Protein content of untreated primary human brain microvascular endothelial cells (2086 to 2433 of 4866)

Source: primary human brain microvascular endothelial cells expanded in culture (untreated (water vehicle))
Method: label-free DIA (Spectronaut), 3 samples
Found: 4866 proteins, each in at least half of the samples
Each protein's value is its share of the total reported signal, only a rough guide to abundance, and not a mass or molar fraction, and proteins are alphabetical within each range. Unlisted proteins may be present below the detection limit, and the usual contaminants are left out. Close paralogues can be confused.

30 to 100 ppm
gene name	accession	description
AAAS	Q9NRG9	Aladin
ABHD10	Q9NUJ1	Palmitoyl-protein thioesterase ABHD10, mitochondrial
ABHD14B	Q96IU4	Putative protein-lysine deacylase ABHD14B
ABI1	Q8IZP0	Abl interactor 1
ACOT13	Q9NPJ3	Acyl-coenzyme A thioesterase 13
ACTN2	P35609	Alpha-actinin-2
ADAM15	Q13444	Disintegrin and metalloproteinase domain-containing protein 15
ADPGK	Q9BRR6	ADP-dependent glucokinase
ADPRHL2	_IGELLDQASVTR_.2	
AGL	P35573	Glycogen debranching enzyme
AIDA	Q96BJ3	Axin interactor, dorsalization-associated protein
AKR1C1	Q04828	Aldo-keto reductase family 1 member C1
ALDH1A1	P00352	Aldehyde dehydrogenase 1A1
ALDH3A2	P51648	Aldehyde dehydrogenase family 3 member A2
ALDH4A1	P30038	Delta-1-pyrroline-5-carboxylate dehydrogenase, mitochondrial
ALG1	Q9BT22	Chitobiosyldiphosphodolichol beta-mannosyltransferase
ANAPC7	Q9UJX3	Anaphase-promoting complex subunit 7
AP1S1	P61966	AP-1 complex subunit sigma-1A
APOL2	Q9BQE5	Apolipoprotein L2
ARFGAP3	Q9NP61	ADP-ribosylation factor GTPase-activating protein 3
ARFIP1	P53367	Arfaptin-1
ARMC6	Q6NXE6	Armadillo repeat-containing protein 6
ARMCX3	Q9UH62	Armadillo repeat-containing X-linked protein 3
ARPP19	P56211	cAMP-regulated phosphoprotein 19
ASCC2	Q9H1I8	Activating signal cointegrator 1 complex subunit 2
ATOX1	O00244	Copper transport protein ATOX1
ATP13A1	Q9HD20	Endoplasmic reticulum transmembrane helix translocase
ATP6V0A1	Q93050	V-type proton ATPase 116 kDa subunit a 1
ATP6V1C1	P21283	V-type proton ATPase subunit C 1
ATP6V1G1	O75348	V-type proton ATPase subunit G 1
BAZ1B	Q9UIG0	Tyrosine-protein kinase BAZ1B
BCL10	O95999	B-cell lymphoma/leukemia 10
BDH2	Q9BUT1	Dehydrogenase/reductase SDR family member 6
BID	P55957	BH3-interacting domain death agonist
BRK1	Q8WUW1	Protein BRICK1
BUD31	P41223	Protein BUD31 homolog
C11orf54	Q9H0W9	Ester hydrolase C11orf54
C11orf68	Q9H3H3	UPF0696 protein C11orf68
C14orf1	_YLEVEPVSR_.2	
C16orf62	_TGISEC[+57]LPR_.2	
C7orf50	_SGAELALDYLC[+57]R_.2	
CASP7	P55210	Caspase-7
CBL	P22681	E3 ubiquitin-protein ligase CBL
CBX1	P83916	Chromobox protein homolog 1
CBX5	P45973	Chromobox protein homolog 5
CC2D1A	Q6P1N0	Coiled-coil and C2 domain-containing protein 1A
CCS	O14618	Copper chaperone for superoxide dismutase
CD46	P15529	Membrane cofactor protein
CD63	P08962	CD63 antigen
CDC27	P30260	Cell division cycle protein 27 homolog
CDC73	Q6P1J9	Parafibromin
CDK11B	P21127	Cyclin-dependent kinase 11B
CDK2	P24941	Cyclin-dependent kinase 2
CEBPZ	Q03701	CCAAT/enhancer-binding protein zeta
CELF1	Q92879	CUGBP Elav-like family member 1
CFAP20	Q9Y6A4	Cilia- and flagella-associated protein 20
CHMP1A	Q9HD42	Charged multivesicular body protein 1a
CLPB	Q9H078	Mitochondrial disaggregase
CLPP	Q16740	ATP-dependent Clp protease proteolytic subunit, mitochondrial
CLPX	O76031	ATP-dependent clpX-like chaperone, mitochondrial
COL4A2	P08572	Collagen alpha-2(IV) chain
CPNE2	Q96FN4	Copine-2
CPPED1	Q9BRF8	Serine/threonine-protein phosphatase CPPED1
CRNKL1	Q9BZJ0	Crooked neck-like protein 1
CSTF2T	Q9H0L4	Cleavage stimulation factor subunit 2 tau variant
CTR9	Q6PD62	RNA polymerase-associated protein CTR9 homolog
CUTA	O60888	Protein CutA
CYB5R1	Q9UHQ9	NADH-cytochrome b5 reductase 1
DCAF13	Q9NV06	DDB1- and CUL4-associated factor 13
DCAF8	Q5TAQ9	DDB1- and CUL4-associated factor 8
DCTD	P32321	Deoxycytidylate deaminase
DCXR	Q7Z4W1	L-xylulose reductase
DDX20	Q9UHI6	Probable ATP-dependent RNA helicase DDX20
DDX56	Q9NY93	Probable ATP-dependent RNA helicase DDX56
DGKA	P23743	Diacylglycerol kinase alpha
DHX16	O60231	Pre-mRNA-splicing factor ATP-dependent RNA helicase DHX16
DNAJA1	P31689	DnaJ homolog subfamily A member 1
DNAJC2	Q99543	DnaJ homolog subfamily C member 2
DNMBP	Q6XZF7	Dynamin-binding protein
DOCK1	Q14185	Dedicator of cytokinesis protein 1
DOCK9	Q9BZ29	Dedicator of cytokinesis protein 9
DTD1	Q8TEA8	D-aminoacyl-tRNA deacylase 1
EBNA1BP2	Q99848	Probable rRNA-processing protein EBP2
ECHDC1	Q9NTX5	Ethylmalonyl-CoA decarboxylase
ECI1	P42126	Enoyl-CoA delta isomerase 1, mitochondrial
EGLN1	Q9GZT9	Egl nine homolog 1
EIF1	P41567	Eukaryotic translation initiation factor 1
EIF2B3	Q9NR50	Translation initiation factor eIF2B subunit gamma
EIF4G3	O43432	Eukaryotic translation initiation factor 4 gamma 3
ELMO2	Q96JJ3	Engulfment and cell motility protein 2
EMG1	Q92979	Ribosomal RNA small subunit methyltransferase NEP1
EML4	Q9HC35	Echinoderm microtubule-associated protein-like 4
ENOPH1	Q9UHY7	Enolase-phosphatase E1
ENSA	O43768	Alpha-endosulfine
EXOC1	Q9NV70	Exocyst complex component 1
EXOC8	Q8IYI6	Exocyst complex component 8
EXOSC4	Q9NPD3	Exosome complex component RRP41
FAH	P16930	Fumarylacetoacetase
FAM114A1	Q8IWE2	Protein NOXP20
FAM49B	_MTNPAIQNDFSYYR_.2	
FHL3	Q13643	Four and a half LIM domains protein 3
FMNL2	Q96PY5	Formin-like protein 2
FNDC3A	Q9Y2H6	Fibronectin type-III domain-containing protein 3A
GABPA	Q06546	GA-binding protein alpha chain
GADD45GIP1	Q8TAE8	Large ribosomal subunit protein mL64
GAK	O14976	Cyclin-G-associated kinase
GAR1	Q9NY12	H/ACA ribonucleoprotein complex subunit 1
GGCT	O75223	Gamma-glutamylcyclotransferase
GIPC1	O14908	PDZ domain-containing protein GIPC1
GNAI3	P08754	Guanine nucleotide-binding protein G(i) subunit alpha-3
GNAQ	P50148	Guanine nucleotide-binding protein G(q) subunit alpha
GNL3	Q9BVP2	Guanine nucleotide-binding protein-like 3
GOLGB1	Q14789	Golgin subfamily B member 1
GOLM1	Q8NBJ4	Golgi membrane protein 1
GOPC	Q9HD26	Golgi-associated PDZ and coiled-coil motif-containing protein
GPAA1	O43292	GPI-anchor transamidase component GPAA1
GRB10	Q13322	Growth factor receptor-bound protein 10
GSK3B	P49841	Glycogen synthase kinase-3 beta
GTF2F1	P35269	General transcription factor IIF subunit 1
GTF3C1	Q12789	General transcription factor 3C polypeptide 1
GYS1	P13807	Glycogen [starch] synthase, muscle
HAGH	Q16775	Hydroxyacylglutathione hydrolase, mitochondrial
HCCS	P53701	Holocytochrome c-type synthase
HCLS1	P14317	Hematopoietic lineage cell-specific protein
HDAC1	Q13547	Histone deacetylase 1
HDHD5	Q9BXW7	Haloacid dehalogenase-like hydrolase domain-containing 5
HIBCH	Q6NVY1	3-hydroxyisobutyryl-CoA hydrolase, mitochondrial
HIST2H2AB	_LLGGVTIAQGGVLPNIQAVLLPK_.2	
HSPA14	Q0VDF9	Heat shock 70 kDa protein 14
HTATIP2	Q9BUP3	Protein HTATIP2
HTRA2	O43464	Serine protease HTRA2, mitochondrial
HTT	P42858	Huntingtin
IDH3B	O43837	Isocitrate dehydrogenase [NAD] subunit beta, mitochondrial
IDH3G	P51553	Isocitrate dehydrogenase [NAD] subunit gamma, mitochondrial
IER3IP1	Q9Y5U9	Immediate early response 3-interacting protein 1
INPPL1	O15357	Phosphatidylinositol 3,4,5-trisphosphate 5-phosphatase 2
ITPR3	Q14573	Inositol 1,4,5-trisphosphate-gated calcium channel ITPR3
IVD	P26440	Isovaleryl-CoA dehydrogenase, mitochondrial
IWS1	Q96ST2	Protein IWS1 homolog
KDELC1	_VSAPEEQFTR_.2	
KDELC2	_SPAGETPFK_.2	
KDM3B	Q7LBC6	Lysine-specific demethylase 3B
KIF1B	O60333	Kinesin-like protein KIF1B
KLC2	Q9H0B6	Kinesin light chain 2
KNL1	Q8NG31	Outer kinetochore KNL1 complex subunit KNL1
LAMB2	P55268	Laminin subunit beta-2
LARP1B	Q659C4	La-related protein 1B
LARS2	Q15031	Leucine--tRNA ligase, mitochondrial
LAS1L	Q9Y4W2	Ribosomal biogenesis protein LAS1L
LIMCH1	Q9UPQ0	LIM and calponin homology domains-containing protein 1
LNPEP	Q9UIQ6	Leucyl-cystinyl aminopeptidase
LOXL2	Q9Y4K0	Lysyl oxidase homolog 2
LPCAT1	Q8NF37	Lysophosphatidylcholine acyltransferase 1
LRRFIP2	Q9Y608	Leucine-rich repeat flightless-interacting protein 2
LSM8	O95777	U6 snRNA-associated Sm-like protein LSm8
MAN2A1	Q16706	Alpha-mannosidase 2
MAP2K2	P36507	Dual specificity mitogen-activated protein kinase kinase 2
METTL7A	_FYPPGC[+57]R_.2	
MGST3	O14880	Glutathione S-transferase 3, mitochondrial
MIA3	Q5JRA6	Transport and Golgi organization protein 1 homolog
MOB4	Q9Y3A3	MOB-like protein phocein
MON2	Q7Z3U7	Protein MON2 homolog
MPDU1	O75352	Mannose-P-dolichol utilization defect 1 protein
MRE11	P49959	Double-strand break repair protein MRE11
MRI1	Q9BV20	Methylthioribose-1-phosphate isomerase
MRPL1	Q9BYD6	Large ribosomal subunit protein uL1m
MRPL18	Q9H0U6	Large ribosomal subunit protein uL18m
MRPL21	Q7Z2W9	Large ribosomal subunit protein bL21m
MRPL28	Q13084	Large ribosomal subunit protein bL28m
MRPL39	Q9NYK5	Large ribosomal subunit protein mL39
MRPL44	Q9H9J2	Large ribosomal subunit protein mL44
MRPL9	Q9BYD2	Large ribosomal subunit protein bL9m
MRPS18B	Q9Y676	Small ribosomal subunit protein mS40
MRPS28	Q9Y2Q9	Small ribosomal subunit protein bS1m
MRPS31	Q92665	Small ribosomal subunit protein mS31
MRPS9	P82933	Small ribosomal subunit protein uS9m
MSH6	P52701	DNA mismatch repair protein Msh6
MT-ATP8	P03928	ATP synthase F(0) complex subunit 8
MT2A	P02795	Metallothionein-2
MTA1	Q13330	Metastasis-associated protein MTA1
MTCH1	Q9NZJ7	Mitochondrial carrier homolog 1
MYCBP	Q99417	c-Myc-binding protein
MYD88	Q99836	Myeloid differentiation primary response protein MyD88
NAPG	Q99747	Gamma-soluble NSF attachment protein
NCBP1	Q09161	Nuclear cap-binding protein subunit 1
NDRG3	Q9UGV2	Protein NDRG3
NDUFAF2	Q8N183	NADH dehydrogenase [ubiquinone] 1 alpha subcomplex assembly factor 2
NDUFB8	O95169	NADH dehydrogenase [ubiquinone] 1 beta subcomplex subunit 8, mitochondrial
NDUFS5	O43920	NADH dehydrogenase [ubiquinone] iron-sulfur protein 5
NEK9	Q8TD19	Serine/threonine-protein kinase Nek9
NEMF	O60524	Ribosome quality control complex subunit NEMF
NENF	Q9UMX5	Neudesin
NFIB	O00712	Nuclear factor 1 B-type
NHP2	Q9NX24	H/ACA ribonucleoprotein complex subunit 2
NIFK	Q9BYG3	MKI67 FHA domain-interacting nucleolar phosphoprotein
NOC4L	Q9BVI4	Nucleolar complex protein 4 homolog
NOL6	Q9H6R4	Nucleolar protein 6
NOSIP	Q9Y314	Nitric oxide synthase-interacting protein
NRBP1	Q9UHY1	Nuclear receptor-binding protein
NRCAM	Q92823	Neuronal cell adhesion molecule
NRM	Q8IXM6	Nurim
NTPCR	Q9BSD7	Cancer-related nucleoside-triphosphatase
NUBP2	Q9Y5Y2	Cytosolic Fe-S cluster assembly factor NUBP2
NUDT2	P50583	Bis(5'-nucleosyl)-tetraphosphatase [asymmetrical]
NUP188	Q5SRE5	Nucleoporin NUP188
NUP43	Q8NFH3	Nucleoporin Nup43
NUP62	P37198	Nuclear pore glycoprotein p62
OGFR	Q9NZT2	Opioid growth factor receptor
OSGEP	Q9NPF4	tRNA N6-adenosine threonylcarbamoyltransferase
PAPOLA	P51003	Poly(A) polymerase alpha
PDCL3	Q9H2J4	Phosducin-like protein 3
PDPR	Q8NCN5	Pyruvate dehydrogenase phosphatase regulatory subunit, mitochondrial
PDXDC1	Q6P996	Pyridoxal-dependent decarboxylase domain-containing protein 1
PEX11B	O96011	Peroxisomal membrane protein 11B
PHF5A	Q7RTV0	PHD finger-like domain-containing protein 5A
PIGT	Q969N2	GPI-anchor transamidase component PIGT
PIN1	Q13526	Peptidyl-prolyl cis-trans isomerase NIMA-interacting 1
PITPNA	Q00169	Phosphatidylinositol transfer protein alpha isoform
PNPO	Q9NVS9	Pyridoxine-5'-phosphate oxidase
POLR2C	P19387	DNA-directed RNA polymerase II subunit RPB3
POLR2E	P19388	DNA-directed RNA polymerases I, II, and III subunit RPABC1
PON2	Q15165	Serum paraoxonase/arylesterase 2
PPCS	Q9HAB8	Phosphopantothenate--cysteine ligase
PPIC	P45877	Peptidyl-prolyl cis-trans isomerase C
PPIH	O43447	Peptidyl-prolyl cis-trans isomerase H
PPME1	Q9Y570	Protein phosphatase methylesterase 1
PPP1R13L	Q8WUF5	RelA-associated inhibitor
PPP2R5E	Q16537	Serine/threonine-protein phosphatase 2A 56 kDa regulatory subunit epsilon isoform
PRKACA	P17612	cAMP-dependent protein kinase catalytic subunit alpha
PRKD2	Q9BZL6	Serine/threonine-protein kinase D2
PRPS2	P11908	Ribose-phosphate pyrophosphokinase 2
PSMG1	O95456	Proteasome assembly chaperone 1
PTGES2	Q9H7Z7	Prostaglandin E synthase 2
PTRH2	Q9Y3E5	Peptidyl-tRNA hydrolase 2, mitochondrial
PUM1	Q14671	Pumilio homolog 1
PUS7	Q96PZ0	Pseudouridylate synthase 7 homolog
PVR	P15151	Poliovirus receptor
PWP2	Q15269	Periodic tryptophan protein 2 homolog
PYM1	Q9BRP8	Partner of Y14 and mago
RAB11FIP5	Q9BXF6	Rab11 family-interacting protein 5
RAB22A	Q9UL26	Ras-related protein Rab-22A
RAB3GAP1	Q15042	Rab3 GTPase-activating protein catalytic subunit
RAB4A	P20338	Ras-related protein Rab-4A
RABL6	Q3YEC7	Rab-like protein 6
RAE1	P78406	mRNA export factor RAE1
RBM42	Q9BTD8	RNA-binding protein 42
RBX1	P62877	E3 ubiquitin-protein ligase RBX1
RCN2	Q14257	Reticulocalbin-2
RFC3	P40938	Replication factor C subunit 3
RFC5	P40937	Replication factor C subunit 5
RHOG	P84095	Rho-related GTP-binding protein RhoG
RHOT2	Q8IXI1	Mitochondrial Rho GTPase 2
RIF1	Q5UIP0	Telomere-associated protein RIF1
RNF40	O75150	E3 ubiquitin-protein ligase BRE1B
RNPS1	Q15287	RNA-binding protein with serine-rich domain 1
ROCK1	Q13464	Rho-associated protein kinase 1
RPE	Q96AT9	Ribulose-phosphate 3-epimerase
RRAGA	Q7L523	Ras-related GTP-binding protein A
RRAGC	Q9HB90	Ras-related GTP-binding protein C
RRM2	P31350	Ribonucleoside-diphosphate reductase subunit M2
RRM2B	Q7LG56	Ribonucleoside-diphosphate reductase subunit M2 B
RTCA	O00442	RNA 3'-terminal phosphate cyclase
RUFY1	Q96T51	RUN and FYVE domain-containing protein 1
SAP30	O75446	Histone deacetylase complex subunit SAP30
SCAMP2	O15127	Secretory carrier-associated membrane protein 2
SCYL1	Q96KG9	N-terminal kinase-like protein
SEC23B	Q15437	Protein transport protein Sec23B
SELENOF	O60613	Selenoprotein F
SELENOH	Q8IZQ5	Selenoprotein H
SEPHS1	P49903	Selenide, water dikinase 1
SETD3	Q86TU7	Actin-histidine N-methyltransferase
SH3GLB2	Q9NR46	Endophilin-B2
SHPK	Q9UHJ6	Sedoheptulokinase
SIPA1	Q96FS4	Signal-induced proliferation-associated protein 1
SLC12A2	P55011	Solute carrier family 12 member 2
SLC25A22	Q9H936	Mitochondrial glutamate carrier 1
SLC27A4	Q6P1M0	Long-chain fatty acid transport protein 4
SLC44A1	Q8WWI5	Choline transporter-like protein 1
SLC44A2	Q8IWA5	Choline transporter-like protein 2
SLC9A3R1	_SVDPDSPAEASGLR_.2	
SMAD1	Q15797	Mothers against decapentaplegic homolog 1
SMARCA4	P51532	SWI/SNF-related matrix-associated actin-dependent regulator of chromatin subfamily A member 4
SNAP29	O95721	Synaptosomal-associated protein 29
SNRPB2	P08579	U2 small nuclear ribonucleoprotein B''
SNX27	Q96L92	Sorting nexin-27
SNX5	Q9Y5X3	Sorting nexin-5
SORBS2	O94875	Sorbin and SH3 domain-containing protein 2
SORBS3	O60504	Vinexin
SPG21	Q9NZD8	Maspardin
SPR	P35270	Sepiapterin reductase
SSFA2	_SQSLPTTLLSPVR_.2	
STK24	Q9Y6E0	Serine/threonine-protein kinase 24
STK26	Q9P289	Serine/threonine-protein kinase 26
STXBP1	P61764	Syntaxin-binding protein 1
STXBP2	Q15833	Syntaxin-binding protein 2
STXBP3	O00186	Syntaxin-binding protein 3
SYNGR2	O43760	Synaptogyrin-2
SYNJ2BP	P57105	Synaptojanin-2-binding protein
TAPBP	O15533	Tapasin
TBCE	Q15813	Tubulin-specific chaperone E
TES	Q9UGI8	Testin
TEX10	Q9NXF1	Testis-expressed protein 10
TGFB1I1	O43294	Transforming growth factor beta-1-induced transcript 1 protein
THOC1	Q96FV9	THO complex subunit 1
THYN1	Q9P016	Thymocyte nuclear protein 1
TMED1	Q13445	Transmembrane emp24 domain-containing protein 1
TMED4	Q7Z7H5	Transmembrane emp24 domain-containing protein 4
TMED5	Q9Y3A6	Transmembrane emp24 domain-containing protein 5
TMEM2	_ATFAFSPEEQQAQR_.2	
TMF1	P82094	TATA element modulatory factor
TOM1	O60784	Target of Myb1 membrane trafficking protein
TOMM22	Q9NS69	Mitochondrial import receptor subunit TOM22 homolog
TOR1A	O14656	Torsin-1A
TPX2	Q9ULW0	Targeting protein for Xklp2
TRAPPC3	O43617	Trafficking protein particle complex subunit 3
TRIM22	Q8IYM9	E3 ubiquitin-protein ligase TRIM22
TRIM47	Q96LD4	E3 ubiquitin-protein ligase TRIM47
TRMT1	Q9NXH9	tRNA (guanine(26)-N(2))-dimethyltransferase
TRMT10C	Q7L0Y3	tRNA methyltransferase 10 homolog C
TSFM	P43897	Elongation factor Ts, mitochondrial
TSR1	Q2NL82	Pre-rRNA-processing protein TSR1 homolog
TTYH3	Q9C0H2	Protein tweety homolog 3
TUBGCP3	Q96CW5	Gamma-tubulin complex component 3
UACA	Q9BZF9	Uveal autoantigen with coiled-coil domains and ankyrin repeats
UBE2E2	Q96LR5	Ubiquitin-conjugating enzyme E2 E2
UBE2R2	Q712K3	Ubiquitin-conjugating enzyme E2 R2
UBQLN2	Q9UHD9	Ubiquilin-2
UCK2	Q9BZX2	Uridine-cytidine kinase 2
UFM1	P61960	Ubiquitin-fold modifier 1
UQCR10	Q9UDW1	Cytochrome b-c1 complex subunit 9
USP48	Q86UV5	Ubiquitin carboxyl-terminal hydrolase 48
VBP1	P61758	Prefoldin subunit 3
VPS25	Q9BRG1	Vacuolar protein-sorting-associated protein 25
VPS33A	Q96AX1	Vacuolar protein sorting-associated protein 33A
VPS33B	Q9H267	Vacuolar protein sorting-associated protein 33B
VPS51	Q9UID3	Vacuolar protein sorting-associated protein 51 homolog
VRK1	Q99986	Serine/threonine-protein kinase VRK1
WDR11	Q9BZH6	WD repeat-containing protein 11
WDR33	Q9C0J8	pre-mRNA 3' end processing protein WDR33
WDR61	_VWDVGTR_.2	
WDR82	Q6UXN9	WD repeat-containing protein 82
XAB2	Q9HCS7	Pre-mRNA-splicing factor SYF1
XRCC1	P18887	DNA repair protein XRCC1
YME1L1	Q96TA2	ATP-dependent zinc metalloprotease YME1L1
YTHDC2	Q9H6S0	3'-5' RNA helicase YTHDC2
ZC3H14	Q6PJT7	Zinc finger CCCH domain-containing protein 14
ZCCHC8	Q6NZY4	Zinc finger CCHC domain-containing protein 8
ZFR	Q96KR1	Zinc finger RNA-binding protein